Title: Centrosomal protein of 89 kDa (CEP89) in Homo sapiens

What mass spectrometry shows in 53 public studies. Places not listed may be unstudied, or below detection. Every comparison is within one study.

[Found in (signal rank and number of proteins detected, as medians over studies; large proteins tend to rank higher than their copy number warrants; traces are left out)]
- 2-cell embryo	rank 1500 of 6100 (1 study)
- germinal vesicle oocytes	rank 1500 of 6000 (1 study)
- MO3.13 cells	rank 920 of 2000 (1 study)
- blastocyst	rank 1900 of 5800 (1 study)
- RCC4 cells	rank 2600 of 6300 (1 study)
- adrenal gland	rank 2600 of 6300 (1 study)
- peripheral blood AML blasts	rank 2700 of 5500 (1 study)
- IMR-90 cells	rank 3200 of 7500 (1 study)
- peripheral blood leukemia cells	rank 2900 of 5500 (1 study)
- LM2 cells	rank 3600 of 7100 (1 study)
- proximal tubular epithelial cells	rank 3500 of 6400 (1 study)
- iPSC-derived astrocytes (Homo sapiens with JC polyomavirus)	rank 4200 of 7600 (1 study)
- CD4+ T cells	rank 4300 of 7700 (1 study)
- mesenchymal stem cells	rank 4200 of 6900 (2 studies, 4000 to 4300)
- fibroblasts (Homo sapiens with Murine respirovirus)	rank 4300 of 7300 (1 study)
- fibroblasts	rank 4400 of 7300 (1 study)
- BT-549 cells	rank 4400 of 7500 (1 study)
- MDA-MB-468 cells	rank 5500 of 11000 (1 study)
- ARPE-19 cells	rank 4800 of 8300 (1 study)
- TIG-3 cells	rank 4400 of 6700 (1 study)
- T-ALL cells	rank 4800 of 7500 (1 study)
- U2OS cells	rank 4600 of 6700 (1 study)
- Huh7 cells	rank 5700 of 10000 (2 studies, 4900 to 6600)
- SaOS-2 cells	rank 4700 of 7000 (1 study)
- HEK293 cells	rank 5600 of 9000 (2 studies, 3800 to 7300)
- valve interstitial cells	rank 5100 of 7600 (1 study)
- A549 cells	rank 5700 of 8700 (2 studies, 5500 to 5900)
- HCT116 cells	rank 6500 of 11000 (1 study)
- SK-MEL-28 cells	rank 7000 of 11000 (1 study)
- 1321N1 cells	rank 7200 of 11000 (1 study)

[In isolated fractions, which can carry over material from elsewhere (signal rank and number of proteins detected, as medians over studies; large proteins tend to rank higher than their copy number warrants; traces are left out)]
- KE-37 cells, centrosomes	rank 140 of 3000 (1 study)
- induced pluripotent stem cells, culture medium	rank 370 of 1600 (1 study)

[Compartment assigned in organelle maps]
- plasma membrane (UniProt gives cytoplasm and cytosol)	NCI-H322 cells

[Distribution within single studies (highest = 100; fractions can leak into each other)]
- MDA-MB-157 cells 100, CAL-51 cells 63, MCF7 cells 59, HCC38 cells 56, down to SUM149PT cells 46
- HCC1599 cells 100, BT-549 cells 82, HCC1937 cells 73, MDA-MB-231 cells 65, down to HCC2157 cells 37
- COG-LL-355h cells 100, MHH-CALL-3 cells 72, 380 cells 70, P12-ICHIKAWA cells 69, down to CCRF-SB cells 44

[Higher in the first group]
- human HCT116 cells with auxin-inducible degron-tagged UPF1 | auxin-induced UPF1 depletion (12 h) vs DMSO | 1.8× (n=3)
- human HCT116 cells with auxin-inducible degron-tagged UPF1 | auxin-induced UPF1 depletion (15 h) vs DMSO | 2× (n=5)
- human HCT116 cells with auxin-inducible degron-tagged UPF1 | auxin-induced UPF1 depletion (18 h) vs DMSO | 1.5× (n=5)
- human HCT116 cells with auxin-inducible degron-tagged UPF1 | auxin-induced UPF1 depletion (24 h) vs DMSO | 1.6× (n=4)
- human HMC3 microglial cells | Torin2 (24 h) vs DMSO | 2.3× (n=3)
- NP-40-insoluble fraction of human IMR90 lung fibroblasts | replicative senescent vs proliferative, both ATP-supplemented | 3× (n=4)

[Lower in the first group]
- human A549-ACE2 cells | SARS-CoV-2 infection (24 h) vs uninfected | 1.3× (n=2)
- laser-microdissected epithelial cells from human fallopian tube lesions and high-grade serous carcinoma | STIL vs FOXJ1-negative epithelium | 1.7× (n=8)
- laser-microdissected epithelial cells from human fallopian tube lesions and high-grade serous carcinoma | invasive carcinoma vs FOXJ1-negative epithelium | 1.5× (n=6)
- proliferative early-passage human IMR90 lung fibroblasts | Inflachromene (5 days) vs untreated | 1.7× (n=3)
- H9 human embryonic stem cells differentiating into induced neurons by NGN2 induction | day 1 vs day 0 of neuronal differentiation | 2× (n=2)
- H9 human embryonic stem cells differentiating into induced neurons by NGN2 induction | day 2 vs day 0 of neuronal differentiation | 1.8× (n=2)
- H9 human embryonic stem cells differentiating into induced neurons by NGN2 induction | day 4 vs day 0 of neuronal differentiation | 1.9× (n=2)
- H9 human embryonic stem cells differentiating into induced neurons by NGN2 induction | day 6 vs day 0 of neuronal differentiation | 1.5× (n=2); this study has 3 more such comparisons
- human induced pluripotent stem cells 201B7 vs human dermal fibroblasts HDF1388 in culture | iPSC 201B7 vs parental dermal fibroblasts | 2.5× (n=3)
- human MDA-MB-231 breast cancer cells | WEHI-092 (6 h) vs DMSO | 1.7× (n=5)
- human PaTu-8988T pancreatic cancer cells | 5 uM brequinar (24 h) vs DMSO | 1.6× (n=3)

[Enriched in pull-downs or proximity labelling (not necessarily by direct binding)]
- BirA*-FLAG bait BioID streptavidin pull-downs from human Flp-In T-REx 293 cells | Kir2.1 wild-type BioID vs transmembrane control BioID | quantified only in Kir2.1 WT (n=3)
- streptavidin pull-downs from human Flp-In T-REx HEK293 cells expressing BirA* fusion proteins, treated with tetracycline and biotin | EPHB6-BirA*-FLAG pull-down vs YFP-BirA*-FLAG control | quantified only in EPHB6 bait (n=3)
- streptavidin pull-downs of miniTurbo proximity labelling in human Flp-In T-REx 293 cells | LYN-miniTurbo pull-down vs GFP-miniTurbo, both DMSO | 3.4× (n=3)
- streptavidin pull-downs from human HEK293 T-REx cells expressing BirA*-FLAG fusions, induced with tetracycline and treated with biotin | EPHA2-BirA*-FLAG BioID vs YFP-BirA*-FLAG control | quantified only in EPHA2 BioID (n=3)

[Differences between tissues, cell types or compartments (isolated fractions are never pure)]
- Homo sapiens A549 cells | late vs early endosomes, infected without amphotericin B | 1.8× lower (n=3)
- laser-microdissected epithelial cells from human fallopian tube lesions and high-grade serous carcinoma | FOXJ1-positive vs FOXJ1-negative epithelium | 1.8× higher (n=25)

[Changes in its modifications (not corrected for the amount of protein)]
- S144 phosphorylation (Q96ST8): human RPE-1 retinal pigment epithelial cells | DYRK1A(WT)-SFB overexpression vs parental | 2.3× lower (n=4)
- S144 phosphorylation (Q96ST8): human RPE-1 retinal pigment epithelial cells | kinase-dead DYRK1A(K188R)-SFB vs wild-type DYRK1A-SFB overexpression | 2.4× higher (n=4)
- S221 phosphorylation (Q96ST8): human cardiac myocytes (HCM) in culture | 10% serum (10 min) vs untreated | 1.8× lower (n=4)
- S221 phosphorylation (Q96ST8): human MCF7 breast cancer cells | long-term estrogen-deprived (LTED) vs parental, both serum-starved and unstimulated | 4.8× lower (n=3)
- S221 phosphorylation (Q96ST8): human MIA PaCa-2 cells | 10% serum (10 min) vs untreated | 2.3× lower (n=4)
- S221 phosphorylation (Q96ST8): human SW-480 colorectal adenocarcinoma cells | LB-100 (4 µM, 12 h) vs untreated | 2× lower (n=4)
- S221 phosphorylation (Q96ST8): human U251 glioblastoma cells | 10 µM ALGERNON (72 h) vs untreated | 1.7× higher (n=4)
- S40 and/or S44 phosphorylation (Q96ST8): differentiated human SGBS adipocytes at day 12 | 2 µM rosiglitazone vs solvent control | 3.3× lower (n=4)
- S40 and/or S44 phosphorylation (Q96ST8): human U251 glioblastoma cells | 10 µM ALGERNON (72 h) vs untreated | 1.7× higher (n=4)
- S50 phosphorylation (Q96ST8): human cardiac myocytes (HCM) in culture | 10% serum (10 min) vs untreated | 3.1× lower (n=4)
- S50 phosphorylation (Q96ST8): human HaCaT cells | 10% serum (10 min) vs untreated | 1.6× lower (n=4)
- S50 phosphorylation (Q96ST8): human ML-1 cells | 10% serum (10 min) vs untreated | 1.7× lower (n=4)
- S580 phosphorylation (Q96ST8): human retinal pigment epithelial cells | USP7 inhibitor (2 h) vs untreated | 2.3× lower (n=3)
- S580 phosphorylation (Q96ST8): human retinal pigment epithelial cells | okadaic acid vs untreated | 2.3× lower (n=3)
- T263 phosphorylation (Q96ST8): human PANC-1 pancreatic carcinoma cells | vvDD-IL2 vaccinia virus infection vs mock | 1.5× lower (n=4)
- Y157 tyrosine phosphorylation (Q96ST8): human TMD8 B-cell lymphoma cells expressing analog-sensitive CSK-T266G | 3-IB-PP1 (120 min) vs DMSO | 1.8× higher (n=2)
- Y157 tyrosine phosphorylation (Q96ST8): human TMD8 B-cell lymphoma cells | CSK inhibitor (15 min) vs DMSO | 3.8× higher (n=3)
- Y157 tyrosine phosphorylation (Q96ST8): human TMD8 B-cell lymphoma cells | CSK inhibitor (120 min) vs DMSO | 3.9× higher (n=3)